Sv2c, Synaptic vesicle glycoprotein 2C in Mus musculus [Q69ZS6]

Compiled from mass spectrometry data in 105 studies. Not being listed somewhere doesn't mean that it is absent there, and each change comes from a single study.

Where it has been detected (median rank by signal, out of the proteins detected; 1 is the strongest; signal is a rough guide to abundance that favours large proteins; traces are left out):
• spinal cord: rank 770 of 3300 (6 studies, 550 to 1500)
• cone photoreceptors: rank 580 of 1100 (1 study)
• brainstem: rank 1300 of 5000 (2 studies)
• striatum: rank 1500 of 5400 (8 studies, middle half 1000 to 2100)
• cortex: rank 1600 of 5400 (2 studies, 1600 to 1700)
• nucleus accumbens: rank 990 of 1900 (3 studies, 800 to 1300)
• Neuro-2a cells: rank 1900 of 6900 (3 studies, 1300 to 2000)
• caudate putamen: rank 890 of 1500 (1 study)
• hypothalamus: rank 1900 of 6200 (4 studies, 1000 to 2500)
• olfactory bulb: rank 1800 of 5200 (2 studies, 940 to 2600)
• ventral tegmental area: rank 1600 of 3200 (1 study)
• brain: rank 2400 of 5900 (29 studies, middle half 1700 to 2700)
• midbrain: rank 2300 of 5100 (1 study)
• thalamus: rank 3000 of 8800 (1 study)
• dentate gyrus granule cell layer: rank 2000 of 3700 (1 study)
• cerebellum: rank 2800 of 6300 (6 studies, 1900 to 4200)
• hippocampus: rank 2700 of 5600 (14 studies, middle half 2000 to 3600)
• cerebral cortex: rank 3000 of 5800 (6 studies, 730 to 4300)
• hippocampal CA pyramidal cell layer: rank 2500 of 3800 (1 study)
• prefrontal cortex: rank 3300 of 6400 (1 study)
• hippocampal neurons: rank 3600 of 7300 (2 studies, 3500 to 3700)
• primary neurons: rank 4100 of 9200 (1 study)
• dorsal root ganglion: rank 4000 of 7900 (3 studies, 2700 to 5300)
• retina: rank 3900 of 6700 (4 studies, 3400 to 4700)
• neural retina: rank 3800 of 6200 (2 studies, 3700 to 3900)
• kidney: rank 5100 of 9400 (2 studies, 4900 to 5300)
• cortical neurons: rank 5800 of 8600 (1 study)

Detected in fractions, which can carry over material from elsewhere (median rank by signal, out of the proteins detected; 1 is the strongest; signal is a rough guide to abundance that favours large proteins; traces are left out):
• brain, extracellular vesicles: rank 330 of 2500 (2 studies, 280 to 380)
• striatum, synaptosomes: rank 650 of 7800 (1 study)
• brain, membranes: rank 850 of 4300 (2 studies, 830 to 880)
• striatum synaptosomes, synaptosomes: rank 680 of 2500 (1 study)
• cerebral cortex, synaptosomes: rank 1600 of 8100 (1 study)
• hippocampus, synaptosomes: rank 2300 of 8100 (1 study)

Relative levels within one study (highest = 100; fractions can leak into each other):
• brain 100, liver 29, kidney 22
• brain 100, stomach 29, large intestine 24
• dorsal spinal cord 100, dorsal root ganglion 6

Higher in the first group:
• 4 weeks vs 1 week of age, in brain of C57BL/6J mice: 1.9× (n=9)
• 4 weeks vs 1 week of age, in kidney of C57BL/6J mice: 1.7× (n=10)
• spared nerve injury vs sham surgery, 7 days after, in sciatic nerve of 12-week-old female mice: 2.3× (n=6)
• spared nerve injury vs sham surgery, 14 days after, in sciatic nerve of 4-week-old female mice: quantified only in female 4w SNI d14 (n=5)

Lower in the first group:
• Pkp2 conditional knockout vs control, in right ventricle of mice: 1.6× (n=5)

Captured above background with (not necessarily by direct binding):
• TUBA4A pull-down vs GFP alone, in affinity pull-downs from cultured mouse cells: quantified only in TUBA4A bait (n=8)
• APEX2 labeling vs APEX2-negative control, in streptavidin pull-downs from medial forebrain bundle of adult mice with APEX2 expressed in dopaminergic neurons: quantified only in MFB APEX2 (n=4)
• APEX2 labeling vs APEX2-negative control, in streptavidin pull-downs from striatum of adult mice with APEX2 expressed in dopaminergic neurons: quantified only in Str APEX2 (n=4)
• Anxa1-Cre APEX2 pull-down vs Cre-negative control, Lrrk2 G2019S vehicle, in streptavidin pull-downs of APEX2-biotinylated proteins from the striatum of adult mice with Anxa1-Cre-targeted dopamine axons: 39× (n=3)
• APEX2 labeling vs APEX2-negative control, in streptavidin pull-downs from ventral midbrain of adult mice with APEX2 expressed in dopaminergic neurons: 12× (n=4)

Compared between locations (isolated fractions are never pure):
• isolated brain endothelial cells vs full brain tissue, in Mus musculus: quantified only in Full brain (n=4)
• dorsal spinal cord vs dorsal root ganglia, in Mus musculus: 16× higher (n=6)
• kidney vs brain, in Mus musculus: 4.6× lower (n=2)
• liver vs brain, in Mus musculus: 3.5× lower (n=2)